Title: Vitis vinifera aminobutyraldehyde dehydrogenase (VIT_17s0000g07650)

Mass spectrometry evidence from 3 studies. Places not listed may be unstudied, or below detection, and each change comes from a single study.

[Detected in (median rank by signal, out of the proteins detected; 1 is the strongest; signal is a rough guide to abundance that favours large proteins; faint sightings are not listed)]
• berry skin [no. 480 of 1000 (1 study)]
• berry skin (Vitis vinifera with Vitis berlandieri with Vitis riparia) [no. 520 of 1000 (1 study)]
• berry skin (Vitis vinifera with Vitis labrusca) [no. 520 of 820 (1 study)]
• leaf (Vitis vinifera with Grapevine red blotch virus) [no. 1200 of 3000 (1 study)]
• leaf [no. 1200 of 2900 (1 study)]
• young leaf (Vitis vinifera with Grapevine red blotch virus) [no. 1200 of 2400 (1 study)]
• young leaf [no. 1200 of 2400 (1 study)]
• leaf petiole (Vitis vinifera with Grapevine red blotch virus) [no. 2200 of 4000 (1 study)]
• leaf petiole [no. 2500 of 3900 (1 study)]

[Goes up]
• veraison vs pre-veraison, in berry mesocarp of Niagara Rosada grapevine: 1.8-fold (n=3)
• post-veraison vs pre-veraison, in berry mesocarp of Niagara Rosada grapevine: 1.6-fold (n=3)